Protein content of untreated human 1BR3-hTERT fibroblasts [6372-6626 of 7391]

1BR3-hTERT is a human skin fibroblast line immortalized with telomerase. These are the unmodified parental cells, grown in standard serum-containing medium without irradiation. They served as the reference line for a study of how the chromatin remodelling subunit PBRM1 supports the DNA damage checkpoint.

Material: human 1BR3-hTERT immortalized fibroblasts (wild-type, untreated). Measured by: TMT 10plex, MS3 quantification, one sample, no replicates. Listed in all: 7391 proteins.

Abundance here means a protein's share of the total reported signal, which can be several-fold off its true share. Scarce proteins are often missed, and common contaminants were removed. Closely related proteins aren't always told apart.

| Gene | Amount (ppm) |
| --- | --- |
| ANKRD27 | 9.8 |
| ABCD1 | 9.8 |
| CSNK1E | 9.8 |
| DPP4 | 9.8 |
| NFKBIL1 | 9.8 |
| SAMD4A | 9.8 |
| SEC22A | 9.8 |
| ATXN7 | 9.8 |
| CHCHD1 | 9.7 |
| IFT57 | 9.7 |
| ISOC2 | 9.7 |
| TTN | 9.7 |
| CUEDC1 | 9.7 |
| ME3 | 9.7 |
| PKIG | 9.7 |
| TRAF3IP1 | 9.7 |
| SDC3 | 9.6 |
| PIP5K1C | 9.6 |
| KCTD20 | 9.6 |
| CREB3L1 | 9.6 |
| SLC2A13 | 9.6 |
| MTRF1L | 9.6 |
| LIMS4 | 9.6 |
| MPV17 | 9.6 |
| PAFAH2 | 9.6 |
| TRAPPC10 | 9.6 |
| TBC1D22B | 9.6 |
| MBD4 | 9.6 |
| A8MVJ9 | 9.5 |
| GHDC | 9.5 |
| SMPD2 | 9.5 |
| METTL5 | 9.5 |
| GTPBP2 | 9.5 |
| ZBTB11 | 9.4 |
| CCDC85B | 9.4 |
| YIPF6 | 9.4 |
| BOLA3 | 9.4 |
| RBM24 | 9.4 |
| CD58 | 9.4 |
| MYADM | 9.4 |
| DPH2 | 9.4 |
| CORO1A | 9.4 |
| ADGRA2 | 9.4 |
| GALNT4 | 9.3 |
| PPL | 9.3 |
| CFAP157 | 9.3 |
| BLOC1S3 | 9.3 |
| TRNAU1AP | 9.3 |
| GXYLT1 | 9.3 |
| DCLK2 | 9.3 |
| CLDND1 | 9.3 |
| DGUOK | 9.3 |
| ITPKA | 9.3 |
| UMAD1 | 9.2 |
| LMBRD1 | 9.2 |
| TLR3 | 9.2 |
| PI4K2B | 9.2 |
| PNMA1 | 9.2 |
| ZDHHC21 | 9.2 |
| GNB1L | 9.2 |
| PPP4R3B | 9.1 |
| VAMP4 | 9.1 |
| TRPM8 | 9.1 |
| SLC39A11 | 9.1 |
| ZNF703 | 9.1 |
| EIF1B | 9.1 |
| ISLR | 9.1 |
| STAMBP | 9.1 |
| NTHL1 | 9.1 |
| MFSD1 | 9.1 |
| DENND3 | 9.1 |
| SARAF | 9.1 |
| LRRC7 | 9.1 |
| NAA80 | 9.1 |
| USP20 | 9 |
| RNF11 | 9 |
| NAT1 | 9 |
| SZT2 | 9 |
| AS3MT | 9 |
| SLC12A6 | 9 |
| ATG2A | 9 |
| RPL36AL | 9 |
| NFATC2IP | 9 |
| SH2B1 | 9 |
| NDUFV3 | 9 |
| SNAP25 | 9 |
| ZNF579 | 9 |
| TNIK | 9 |
| CUL9 | 9 |
| SAP130 | 9 |
| IL1RAP | 8.9 |
| ZNF280D | 8.9 |
| LIN9 | 8.9 |
| FAAP100 | 8.9 |
| CLN5 | 8.9 |
| AP5B1 | 8.9 |
| TOPORS | 8.9 |
| LIN37 | 8.9 |
| TGFBRAP1 | 8.9 |
| DOCK9 | 8.9 |
| IFT140 | 8.8 |
| STOML1 | 8.8 |
| TEPSIN | 8.8 |
| USF2 | 8.8 |
| MIGA1 | 8.8 |
| STXBP6 | 8.8 |
| SELENOT | 8.8 |
| ATP9B | 8.8 |
| CENPH | 8.8 |
| PPTC7 | 8.8 |
| NHLRC3 | 8.8 |
| EIF4EBP2 | 8.7 |
| SORBS2 | 8.7 |
| YPEL5 | 8.7 |
| SNX14 | 8.7 |
| POTEJ | 8.7 |
| MAPKBP1 | 8.7 |
| RNF41 | 8.7 |
| EBAG9 | 8.7 |
| FLRT2 | 8.7 |
| FYN | 8.7 |
| PRR16 | 8.6 |
| MIF4GD | 8.6 |
| TRMT13 | 8.6 |
| BACC1 | 8.6 |
| GEM | 8.6 |
| FST | 8.6 |
| KIAA0319L | 8.6 |
| ASXL2 | 8.6 |
| KALRN | 8.6 |
| MMP24OS | 8.5 |
| DENND2A | 8.5 |
| PEG10 | 8.5 |
| KIAA0513 | 8.5 |
| VMA12 | 8.5 |
| HEATR5A | 8.5 |
| GTF2H5 | 8.5 |
| PACS2 | 8.4 |
| SUPT4H1 | 8.4 |
| PRMT6 | 8.4 |
| NXT1 | 8.4 |
| PPFIA3 | 8.4 |
| HNRNPCL1 | 8.4 |
| TMEM70 | 8.4 |
| CYTH1 | 8.4 |
| ZDHHC7 | 8.4 |
| IFI30 | 8.3 |
| R3HDM2 | 8.3 |
| ARL14EP | 8.3 |
| DENND1A | 8.3 |
| RPS6KC1 | 8.3 |
| ACP5 | 8.3 |
| ISCA2 | 8.3 |
| HDDC3 | 8.3 |
| NISCH | 8.3 |
| CAPRIN2 | 8.3 |
| TES | 8.3 |
| TSC22D2 | 8.3 |
| ITPRIPL2 | 8.3 |
| MPPE1 | 8.3 |
| TRIM41 | 8.2 |
| MAN2A2 | 8.2 |
| CPEB2 | 8.2 |
| FAM76B | 8.2 |
| WBP1L | 8.2 |
| RAPGEF1 | 8.2 |
| MCOLN1 | 8.2 |
| B4GAT1 | 8.2 |
| MCL1 | 8.2 |
| MBLAC2 | 8.2 |
| LAMB3 | 8.2 |
| HDAC6 | 8.2 |
| EI24 | 8.2 |
| CSNK1D | 8.2 |
| PIGG | 8.2 |
| FBXL2 | 8.2 |
| GSTT1 | 8.2 |
| DTX2 | 8.1 |
| TMUB2 | 8.1 |
| COL4A5 | 8.1 |
| SLC39A13 | 8.1 |
| PTPRA | 8.1 |
| ZCCHC4 | 8 |
| MACIR | 8 |
| RBFA | 8 |
| TTL | 8 |
| TMEM208 | 8 |
| ZDHHC2 | 8 |
| KANSL1 | 8 |
| PSTPIP2 | 8 |
| C1orf216 | 8 |
| GABPB1 | 8 |
| TAPBPL | 8 |
| XYLB | 8 |
| CDKN1A | 8 |
| NT5C3B | 8 |
| CENPK | 7.9 |
| DYNLT3 | 7.9 |
| NCAM1 | 7.9 |
| ZNF618 | 7.9 |
| PRDM2 | 7.9 |
| CYTH3 | 7.9 |
| PIAS1 | 7.9 |
| CERS6 | 7.9 |
| KMT2C | 7.9 |
| ING3 | 7.8 |
| ARVCF | 7.8 |
| NMRAL1 | 7.8 |
| RC3H2 | 7.8 |
| CXXC5 | 7.8 |
| PGAP1 | 7.8 |
| PDK2 | 7.8 |
| ST7 | 7.7 |
| PFKFB3 | 7.7 |
| POLI | 7.7 |
| PABIR1 | 7.7 |
| ZNF143 | 7.7 |
| GATAD1 | 7.7 |
| RNASEH1 | 7.7 |
| HLA-H | 7.7 |
| TMBIM1 | 7.7 |
| SATB2 | 7.6 |
| SCLY | 7.6 |
| ORC6 | 7.6 |
| RNF115 | 7.6 |
| ZNF580 | 7.6 |
| LRP12 | 7.6 |
| CCDC32 | 7.5 |
| TBC1D8 | 7.5 |
| POLE | 7.5 |
| BACE1 | 7.5 |
| NDUFAF5 | 7.5 |
| KDM4A | 7.5 |
| PRKD3 | 7.5 |
| STK17A | 7.5 |
| HMGCR | 7.5 |
| IFT43 | 7.5 |
| TOR3A | 7.5 |
| SLC35A1 | 7.5 |
| WEE1 | 7.5 |
| DIS3L | 7.5 |
| WWP1 | 7.5 |
| HAUS7 | 7.5 |
| MPC1 | 7.4 |
| PEX6 | 7.4 |
| PEDS1 | 7.4 |
| RXRA | 7.4 |
| FCHSD2 | 7.4 |
| PROSER2 | 7.4 |
| PCYOX1L | 7.3 |
| DDX60 | 7.3 |
| GTPBP3 | 7.3 |
| RAB4B | 7.3 |
| CMKLR2 | 7.3 |
| ALG6 | 7.3 |